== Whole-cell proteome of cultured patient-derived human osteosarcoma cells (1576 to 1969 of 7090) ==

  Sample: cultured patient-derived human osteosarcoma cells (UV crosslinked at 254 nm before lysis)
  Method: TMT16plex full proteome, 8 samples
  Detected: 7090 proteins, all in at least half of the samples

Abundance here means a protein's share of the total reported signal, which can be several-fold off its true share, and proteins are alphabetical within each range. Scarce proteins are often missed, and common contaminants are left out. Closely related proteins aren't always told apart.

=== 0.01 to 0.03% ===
  AATF – Protein AATF
  ABCC1 – Multidrug resistance-associated protein 1
  ACAD9 – Complex I assembly factor ACAD9, mitochondrial
  ACAP2 – Arf-GAP with coiled-coil, ANK repeat and PH domain-containing protein 2
  ACBD3 – Golgi resident protein GCP60
  ACSL3 – Fatty acid CoA ligase Acsl3
  ACTR1A – Alpha-centractin
  ADD3 – Gamma-adducin
  ALDH2 – Aldehyde dehydrogenase, mitochondrial
  ANK3 – Ankyrin-3
  ANKFY1 – Rabankyrin-5
  ARF4 – ADP-ribosylation factor 4
  ARFIP1 – Arfaptin-1
  ARHGDIB – Rho GDP-dissociation inhibitor 2
  ARHGEF7 – Rho guanine nucleotide exchange factor 7
  ARPC5L – Actin-related protein 2/3 complex subunit 5-like protein
  ASAP1 – Arf-GAP with SH3 domain, ANK repeat and PH domain-containing protein 1
  ASF1A – Histone chaperone ASF1A
  ASH2L – Set1/Ash2 histone methyltransferase complex subunit ASH2
  ASS1 – Argininosuccinate synthase
  ATAD2 – ATPase family AAA domain-containing protein 2
  ATG3 – Ubiquitin-like-conjugating enzyme ATG3
  ATRX – Transcriptional regulator ATRX
  ATXN10 – Ataxin-10
  BCAR1 – Breast cancer anti-estrogen resistance protein 1
  BPTF – Nucleosome-remodeling factor subunit BPTF
  BRD2 – Bromodomain-containing protein 2
  BRD4 – Bromodomain-containing protein 4
  BYSL – Bystin
  C11orf58 – Small acidic protein
  C11orf98 – Uncharacterized protein C11orf98
  CA2 – Carbonic anhydrase 2
  CACNA2D1 – Voltage-dependent calcium channel subunit alpha-2/delta-1
  CAPG – Macrophage-capping protein
  CBFB – Core-binding factor subunit beta
  CBX3 – Chromobox protein homolog 3
  CCDC134 – Coiled-coil domain-containing protein 134
  CCDC86 – Coiled-coil domain-containing protein 86
  CCDC93 – Coiled-coil domain-containing protein 93
  CCZ1B – Vacuolar fusion protein CCZ1 homolog B
  CDK11B – Cyclin-dependent kinase 11B
  CDK4 – Cyclin-dependent kinase 4
  CDK5 – Cyclin-dependent kinase 5
  CHD1 – Chromodomain-helicase-DNA-binding protein 1
  CHMP5 – Charged multivesicular body protein 5
  CIAPIN1 – Anamorsin
  CIRBP – Cold-inducible RNA-binding protein
  CLIP2 – CAP-Gly domain-containing linker protein 2
  CLPX – ATP-dependent clpX-like chaperone, mitochondrial
  CMPK1 – UMP-CMP kinase
  CNOT3 – CCR4-NOT transcription complex subunit 3
  COPS6 – COP9 signalosome complex subunit 6
  COX6C – Cytochrome c oxidase subunit 6C
  CPD – Carboxypeptidase D
  CPT2 – Carnitine O-palmitoyltransferase 2, mitochondrial
  CRIP2 – Cysteine-rich protein 2
  CRKL – Crk-like protein
  CRYAB – Alpha-crystallin B chain
  CRYZ – Quinone oxidoreductase
  CSK – Tyrosine-protein kinase CSK
  CSNK1A1 – Casein kinase I isoform alpha
  CSNK2B – Casein kinase II subunit beta
  CSRP2 – Cysteine and glycine-rich protein 2
  CTNNBL1 – Beta-catenin-like protein 1
  CYC1 – Cytochrome c1, heme protein, mitochondrial
  CYP51A1 – Lanosterol 14-alpha demethylase
  DBNL – Drebrin-like protein
  DCUN1D1 – DCN1-like protein 1
  DDX50 – ATP-dependent RNA helicase DDX50
  DFFA – DNA fragmentation factor subunit alpha
  DHPS – Deoxyhypusine synthase
  DHX57 – Putative ATP-dependent RNA helicase DHX57
  DIAPH2 – Diaphanous homolog 2 (Drosophila), isoform CRA_c
  DICER1 – Endoribonuclease Dicer
  DIP2B – Disco-interacting protein 2 homolog B
  DIS3L2 – DIS3-like exonuclease 2
  DLGAP5 – Disks large-associated protein 5
  DNAAF10 – Dynein axonemal assembly factor 10
  DNAJC11 – DnaJ homolog subfamily C member 11
  DOCK5 – Dedicator of cytokinesis protein 5
  DPM1 – Dolichol-phosphate mannosyltransferase subunit 1
  DUT – Deoxyuridine 5'-triphosphate nucleotidohydrolase, mitochondrial
  ECE1 – Endothelin-converting enzyme 1
  ECI2 – Enoyl-CoA delta isomerase 2, mitochondrial
  EIF2B2 – Translation initiation factor eIF2B subunit beta
  EIF2B3 – Translation initiation factor eIF2B subunit gamma
  EIF3F – Eukaryotic translation initiation factor 3 subunit F
  EIF4E – Eukaryotic translation initiation factor 4E
  EIF6 – Eukaryotic translation initiation factor 6
  ELMO2 – Engulfment and cell motility protein 2
  EMC7 – Endoplasmic reticulum membrane protein complex subunit 7
  EMD – Emerin
  EMG1 – Ribosomal RNA small subunit methyltransferase NEP1
  ENOPH1 – Enolase-phosphatase E1
  EPB41L3 – Band 4.1-like protein 3
  EPS8 – Epidermal growth factor receptor kinase substrate 8
  ERGIC1 – Endoplasmic reticulum-Golgi intermediate compartment protein 1
  EXOC1 – Exocyst complex component 1
  EXOC3 – Exocyst complex component 3
  EXOC4 – Exocyst complex component 4
  EXOC5 – Exocyst complex component 5
  EXOSC6 – Exosome complex component MTR3
  FAM91A1 – Protein FAM91A1
  FAM98B – Protein FAM98B
  FANCI – Fanconi anemia group I protein
  FKBP8 – Peptidyl-prolyl cis-trans isomerase FKBP8
  FLAD1 – FAD synthase
  FNTA – Protein farnesyltransferase/geranylgeranyltransferase type-1 subunit alpha
  G3V599 – Melanoma inhibitory activity protein 2
  GABPA – GA-binding protein alpha chain
  GBA – Glucosylceramidase
  GCLM – Glutamate--cysteine ligase regulatory subunit
  GDI1 – Rab GDP dissociation inhibitor alpha
  GIT1 – ARF GTPase-activating protein GIT1
  GLRX3 – Glutaredoxin-3
  GOLGA5 – Golgin subfamily A member 5
  GOLIM4 – Golgi integral membrane protein 4
  GOLM1 – Golgi membrane protein 1
  GOLPH3 – Golgi phosphoprotein 3
  GOPC – Golgi-associated PDZ and coiled-coil motif-containing protein
  GPHN – Gephyrin
  GRSF1 – G-rich sequence factor 1
  GTPBP1 – GTP-binding protein 1
  H1-4 – Histone H1.4
  H2AX – Histone H2AX
  HACD3 – Very-long-chain (3R)-3-hydroxyacyl-CoA dehydratase 3
  HAPLN1 – Hyaluronan and proteoglycan link protein 1
  HDAC2 – Histone deacetylase 2
  HERC2 – E3 ubiquitin-protein ligase HERC2
  HEXA – Beta-hexosaminidase
  HIP1R – Huntingtin-interacting protein 1-related protein
  HLA-C – HLA class I histocompatibility antigen, C alpha chain
  HNRNPLL – Heterogeneous nuclear ribonucleoprotein L-like
  HTATSF1 – 17S U2 SnRNP complex component HTATSF1
  IDH3G – Isocitrate dehydrogenase [NAD] subunit gamma, mitochondrial
  IMPA1 – Inositol monophosphatase 1
  INPPL1 – Phosphatidylinositol 3,4,5-trisphosphate 5-phosphatase 2
  INTS1 – Integrator complex subunit 1
  INTS3 – Integrator complex subunit 3
  IQGAP2 – Ras GTPase-activating-like protein IQGAP2
  IST1 – IST1 homolog
  ISY1 – Pre-mRNA-splicing factor ISY1 homolog
  ITGA1 – Integrin alpha-1
  ITGA2 – Integrin alpha-2
  ITGA3 – Integrin alpha-3
  ITPR3 – Inositol 1,4,5-trisphosphate-gated calcium channel ITPR3
  IVD – Isovaleryl-CoA dehydrogenase, mitochondrial
  JPT2 – Jupiter microtubule associated homolog 2
  KEAP1 – Kelch-like ECH-associated protein 1
  KHDRBS1 – KH domain-containing, RNA-binding, signal transduction-associated protein 1
  KIFC1 – Kinesin-like protein KIFC1
  KLC2 – Kinesin light chain 2
  KPNA6 – Importin subunit alpha-7
  KRI1 – Protein KRI1 homolog
  KYAT3 – Kynurenine--oxoglutarate transaminase 3
  LACTB – Serine beta-lactamase-like protein LACTB, mitochondrial
  LARP4B – La-related protein 4B
  LARS2 – Leucine--tRNA ligase, mitochondrial
  LNPEP – Leucyl-cystinyl aminopeptidase
  LPP – Lipoma-preferred partner
  LSG1 – Large subunit GTPase 1 homolog
  LSM4 – U6 snRNA-associated Sm-like protein LSm4
  LSM6 – U6 snRNA-associated Sm-like protein LSm6
  LYRM4 – LYR motif-containing protein 4
  MACROH2A2 – Core histone macro-H2A.2
  MAD1L1 – Mitotic spindle assembly checkpoint protein MAD1
  MAP1S – Microtubule-associated protein 1S
  MAP3K20 – Mitogen-activated protein kinase kinase kinase 20
  MAP4K5 – Mitogen-activated protein kinase kinase kinase kinase 5
  MAP7D3 – MAP7 domain-containing protein 3
  MAVS – Mitochondrial antiviral-signaling protein
  MBD3 – Methyl-CpG-binding domain protein 3
  MCAM – Cell surface glycoprotein MUC18
  MID1 – E3 ubiquitin-protein ligase Midline-1
  MLEC – Malectin
  MMP14 – Matrix metalloproteinase-14
  MOB1B – MOB kinase activator 1B
  MPHOSPH10 – U3 small nucleolar ribonucleoprotein protein MPP10
  MRPL1 – Large ribosomal subunit protein uL1m
  MRPL15 – Large ribosomal subunit protein uL15m
  MRPL24 – Large ribosomal subunit protein uL24m
  MRPL47 – Large ribosomal subunit protein uL29m
  MRPS18A – 28S ribosomal protein S18a, mitochondrial
  MRPS22 – 28S ribosomal protein S22, mitochondrial
  MRPS23 – Small ribosomal subunit protein mS23
  MRPS26 – Small ribosomal subunit protein mS26
  MRPS27 – 28S ribosomal protein S27, mitochondrial
  MSH3 – DNA mismatch repair protein Msh3
  MTIF2 – Translation initiation factor IF-2, mitochondrial
  MTR – Methionine synthase
  MVD – Diphosphomevalonate decarboxylase
  MYCBP2 – E3 ubiquitin-protein ligase MYCBP2
  MYDGF – Myeloid-derived growth factor
  MYLK – Myosin light chain kinase, smooth muscle
  NAA10 – N-alpha-acetyltransferase 10
  NACC1 – Nucleus accumbens-associated protein 1
  NAE1 – NEDD8-activating enzyme E1 regulatory subunit
  NAPA – Alpha-soluble NSF attachment protein
  NCOR1 – Nuclear receptor corepressor 1
  NCSTN – Nicastrin
  NDUFA10 – NADH dehydrogenase [ubiquinone] 1 alpha subcomplex subunit 10, mitochondrial
  NDUFA12 – NADH dehydrogenase [ubiquinone] 1 alpha subcomplex subunit 12
  NDUFB10 – NADH dehydrogenase [ubiquinone] 1 beta subcomplex subunit 10
  NDUFB9 – NADH dehydrogenase [ubiquinone] 1 beta subcomplex subunit 9
  NDUFV3 – NADH dehydrogenase [ubiquinone] flavoprotein 3, mitochondrial
  NEK9 – Serine/threonine-protein kinase Nek9
  NELFA – Negative elongation factor A
  NELFB – Negative elongation factor B
  NELFE – Negative elongation factor E
  NFKB2 – Nuclear factor NF-kappa-B p100 subunit
  NHLRC2 – NHL repeat-containing protein 2
  NIF3L1 – NIF3-like protein 1
  NIPSNAP1 – Protein NipSnap homolog 1
  NIPSNAP3A – Protein NipSnap homolog 3A
  NLE1 – Notchless protein homolog 1
  NMD3 – 60S ribosomal export protein NMD3
  NME7 – Nucleoside diphosphate kinase 7
  NMT1 – Glycylpeptide N-tetradecanoyltransferase 1
  NOB1 – RNA-binding protein NOB1
  NOC3L – Nucleolar complex protein 3 homolog
  NOL6 – Nucleolar protein 6
  NOL7 – U3 small nucleolar RNA-associated protein NOL7
  NOP14 – Nucleolar protein 14
  NT5DC1 – 5'-nucleotidase domain-containing protein 1
  NT5DC2 – 5'-nucleotidase domain-containing protein 2
  NUCB2 – Nucleobindin-2
  NUDCD3 – NudC domain-containing protein 3
  NUF2 – Kinetochore protein Nuf2
  NUP160 – Nuclear pore complex protein Nup160
  NUP210 – Nuclear pore membrane glycoprotein 210
  NUSAP1 – Nucleolar and spindle-associated protein 1
  NVL – Nuclear valosin-containing protein-like
  OFD1 – Centriole and centriolar satellite protein OFD1
  OGA – Protein O-GlcNAcase
  ORC2 – Origin recognition complex subunit 2
  OS9 – Protein OS-9
  OSBPL8 – Oxysterol-binding protein-related protein 8
  OTUB1 – Ubiquitin thioesterase OTUB1
  OTUD4 – OTU domain-containing protein 4
  PAFAH1B2 – Platelet-activating factor acetylhydrolase IB subunit alpha2
  PAK4 – Serine/threonine-protein kinase PAK 4
  PATL1 – Protein PAT1 homolog 1
  PC – Pyruvate carboxylase, mitochondrial
  PCBP1 – Poly(rC)-binding protein 1
  PCID2 – PCI domain-containing protein 2
  PCK2 – Phosphoenolpyruvate carboxykinase
  PELO – Protein pelota homolog
  PELP1 – Proline-, glutamic acid- and leucine-rich protein 1
  PIK3C3 – Phosphatidylinositol 3-kinase catalytic subunit type 3
  PIN1 – Peptidyl-prolyl cis-trans isomerase NIMA-interacting 1
  PIN4 – Peptidyl-prolyl cis-trans isomerase NIMA-interacting 4
  PITPNA – Phosphatidylinositol transfer protein alpha isoform
  PMPCB – Mitochondrial-processing peptidase subunit beta
  PMVK – Phosphomevalonate kinase
  POLD1 – DNA polymerase
  POLR1B – DNA-directed RNA polymerase I subunit RPA2
  PPAN-P2RY11 – Protein PPAN-P2RY11
  PPFIA1 – Liprin-alpha-1
  PPP1R18 – Phostensin
  PPP4R3A – Serine/threonine-protein phosphatase 4 regulatory subunit 3A
  PPP6R3 – Serine/threonine-protein phosphatase 6 regulatory subunit 3
  PREX1 – Phosphatidylinositol 3,4,5-trisphosphate-dependent Rac exchanger 1 protein
  PRIM2 – DNA primase large subunit
  PRKAA1 – 5'-AMP-activated protein kinase catalytic subunit alpha-1
  PRKAG1 – 5'-AMP-activated protein kinase subunit gamma-1
  PRKCA – Protein kinase C alpha type
  PRKRA – Interferon-inducible double-stranded RNA-dependent protein kinase activator A
  PRPSAP2 – Phosphoribosyl pyrophosphate synthase-associated protein 2
  PRRC2A – Protein PRRC2A
  PSMA5 – Proteasome subunit alpha type-5
  PSMB1 – Proteasome subunit beta type-1
  PSMB4 – Proteasome subunit beta type-4
  PSMB7 – Proteasome subunit beta type-7
  PSMD14 – 26S proteasome non-ATPase regulatory subunit 14
  PSMD4 – 26S proteasome non-ATPase regulatory subunit 4
  PSME3 – Proteasome activator complex subunit 3
  PSMF1 – Proteasome inhibitor PI31 subunit
  PTGES2 – Prostaglandin E synthase 2
  PTGES3L-AARSD1 – Protein PTGES3L-AARSD1
  PTPN14 – Tyrosine-protein phosphatase non-receptor type 14
  QRICH1 – Transcriptional regulator QRICH1
  RAB1B – Ras-related protein Rab-1B
  RAB5C – Ras-related protein Rab-5C
  RAD23B – UV excision repair protein RAD23 homolog B
  RANBP3 – Ran-binding protein 3
  RASA1 – Ras GTPase-activating protein 1
  RASA3 – Ras GTPase-activating protein 3
  RBM19 – Probable RNA-binding protein 19
  RBM27 – RNA-binding protein 27
  RCOR1 – REST corepressor 1
  RDH11 – Retinol dehydrogenase 11
  RFC3 – Replication factor C subunit 3
  RHEB – GTP-binding protein Rheb
  RICTOR – Rapamycin-insensitive companion of mTOR
  RIOK1 – Serine/threonine-protein kinase RIO1
  RNASEH2A – Ribonuclease H2 subunit A
  RNF214 – RING finger protein 214
  RPL26 – Large ribosomal subunit protein uL24
  RPL27A – Large ribosomal subunit protein uL15
  RPL7L1 – Ribosomal protein uL30-like
  RPRD1A – Regulation of nuclear pre-mRNA domain-containing protein 1A
  RPS14 – Small ribosomal subunit protein uS11
  RPS15 – 40S ribosomal protein S15
  RPS17 – 40S ribosomal protein S17
  RPS23 – Small ribosomal subunit protein uS12
  RRM2 – Ribonucleoside-diphosphate reductase subunit M2
  RRP9 – U3 small nucleolar RNA-interacting protein 2
  RRS1 – Ribosome biogenesis regulatory protein homolog
  RTN3 – Reticulon-3
  S100A11 – Protein S100-A11
  SBNO1 – Protein strawberry notch homolog 1
  SCAF11 – Protein SCAF11
  SCO1 – Protein SCO1 homolog, mitochondrial
  SDAD1 – Protein SDA1 homolog
  SDCBP – Syntenin-1
  SDF4 – 45 kDa calcium-binding protein
  SEC24B – Protein transport protein Sec24B
  SEH1L – Nucleoporin SEH1
  SERPINB8 – Serpin B8
  SETD3 – Actin-histidine N-methyltransferase
  SFSWAP – Splicing factor, suppressor of white-apricot homolog
  SGPL1 – Sphingosine-1-phosphate lyase 1
  SH3BGRL3 – SH3 domain-binding glutamic acid-rich-like protein 3
  SH3BP4 – SH3 domain-binding protein 4
  SHC1 – SHC-transforming protein 1
  SLAIN2 – SLAIN motif-containing protein 2
  SLC25A1 – Tricarboxylate transport protein, mitochondrial
  SLC25A22 – Mitochondrial glutamate carrier 1
  SLC38A1 – Sodium-coupled neutral amino acid transporter 1
  SMARCE1 – SWI/SNF-related matrix-associated actin-dependent regulator of chromatin subfamily E member 1
  SMNDC1 – Survival of motor neuron-related-splicing factor 30
  SMTN – Smoothelin
  SNAP23 – Synaptosomal-associated protein 23
  SNRPGP15 – Putative small nuclear ribonucleoprotein G-like protein 15
  SNX1 – Sorting nexin-1
  SNX12 – Sorting nexin-12
  SNX27 – Sorting nexin-27
  SNX5 – Sorting nexin-5
  SNX9 – Sorting nexin
  SOD2 – Superoxide dismutase
  SORD – Sorbitol dehydrogenase
  SPTLC2 – Serine palmitoyltransferase 2
  STK10 – Serine/threonine-protein kinase 10
  STK4 – Serine/threonine-protein kinase 4
  STRN – Striatin
  TARDBP – TAR DNA-binding protein 43
  TBC1D5 – TBC1 domain family member 5
  TCEB3 – Transcription elongation factor B (SIII), polypeptide 3 (110kDa, elongin A), isoform CRA_a
  TFIP11 – Tuftelin-interacting protein 11
  TGFBI – Transforming growth factor-beta-induced protein ig-h3
  THYN1 – Thymocyte nuclear protein 1
  TIMM21 – Mitochondrial import inner membrane translocase subunit Tim21
  TIMM44 – Mitochondrial import inner membrane translocase subunit TIM44
  TMED9 – Transmembrane emp24 domain-containing protein 9
  TMEM109 – Voltage-gated monoatomic cation channel TMEM109
  TMEM33 – Transmembrane protein 33
  TMF1 – TATA element modulatory factor
  TRIM33 – E3 ubiquitin-protein ligase TRIM33
  TRIP4 – Activating signal cointegrator 1
  TRMT1 – tRNA (guanine(26)-N(2))-dimethyltransferase
  TRPS1 – Zinc finger transcription factor Trps1
  TSG101 – Tumor susceptibility gene 101 protein
  TTC4 – Tetratricopeptide repeat protein 4
  TTI1 – TELO2-interacting protein 1 homolog
  TWF1 – Twinfilin-1
  TWF2 – Twinfilin-2
  TXN – Thioredoxin
  TXNL1 – Thioredoxin-like protein 1
  UBE2I – SUMO-conjugating enzyme
  UBE2L3 – Ubiquitin-conjugating enzyme E2 L3
  UBE2M – NEDD8-conjugating enzyme Ubc12
  UBE2Q1 – Ubiquitin-conjugating enzyme E2 Q1
  UBLCP1 – Ubiquitin-like domain-containing CTD phosphatase 1
  UBXN1 – UBX domain-containing protein 1
  UBXN7 – UBX domain-containing protein 7
  UQCR10 – Cytochrome b-c1 complex subunit 9
  UQCRB – Cytochrome b-c1 complex subunit 7
  UQCRFS1 – Cytochrome b-c1 complex subunit Rieske, mitochondrial
  USP39 – U4/U6.U5 tri-snRNP-associated protein 2
  USP47 – Ubiquitin carboxyl-terminal hydrolase 47
  USP8 – Ubiquitin carboxyl-terminal hydrolase 8
  USP9X – Ubiquitin carboxyl-terminal hydrolase 9X
  VCPIP1 – Deubiquitinating protein VCPIP1
  VPS50 – Syndetin
  WDR4 – tRNA (guanine-N(7)-)-methyltransferase non-catalytic subunit WDR4
  WDR46 – WD repeat-containing protein 46
  WDR70 – WD repeat-containing protein 70
  WDR75 – WD repeat-containing protein 75
  XRCC1 – DNA repair protein XRCC1
  XRN1 – 5'-3' exoribonuclease 1
  YBX1 – Y-box-binding protein 1
  YTHDF2 – YTH domain-containing family protein 2
  ZC3H18 – Zinc finger CCCH domain-containing protein 18
  ZNF598 – E3 ubiquitin-protein ligase ZNF598